Arabidopsis thaliana Coiled-coil domain-containing protein 55 (DUF2040) (At2g27285) [AT2G27285]

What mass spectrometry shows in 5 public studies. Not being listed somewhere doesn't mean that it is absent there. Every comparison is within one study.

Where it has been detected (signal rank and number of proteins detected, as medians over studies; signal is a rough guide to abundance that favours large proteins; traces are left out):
seedling: no. 3200 of 5800 (1 study)

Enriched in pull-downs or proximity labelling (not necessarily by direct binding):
streptavidin pull-downs from biotin-treated 7-day-old Arabidopsis thaliana seedlings; GBPL3-TurboID-3HA pull-down vs wild-type control pull-down: quantified only in GBPL3 bait (n=2)
streptavidin pull-downs from 10-day-old Arabidopsis thaliana seedlings; ACINUS-TurboID vs TurboID-YFP control: 33x (n=3)
streptavidin pull-downs from 10-day-old Arabidopsis thaliana seedlings; ACINUSΔRSB-TurboID vs TurboID-YFP control: 5.4x (n=3)
streptavidin pull-downs from 10-day-old Arabidopsis thaliana seedlings; PININ-TurboID vs TurboID-YFP control: quantified only in PININ-TurboID (n=3)
streptavidin pull-downs from 10-day-old Arabidopsis thaliana seedlings; SR45-TurboID vs TurboID-YFP control: 36x (n=3)
biotin-labelled streptavidin pull-downs from transgenic Arabidopsis thaliana seedlings expressing nuclear TurboID-YFP; histone H2B-TurboID pull-down vs nuclear TurboID-YFP control: 2.8x (n=3)
streptavidin pull-downs from biotin-treated Arabidopsis thaliana seedlings expressing TurboID fusions; ACINUS ΔRSB-TurboID pull-down vs YFP-TurboID control: 5.5x (n=3)
streptavidin pull-downs from biotin-treated Arabidopsis thaliana seedlings expressing TurboID fusions; RSB-TurboID pull-down vs YFP-TurboID control: 17x (n=3)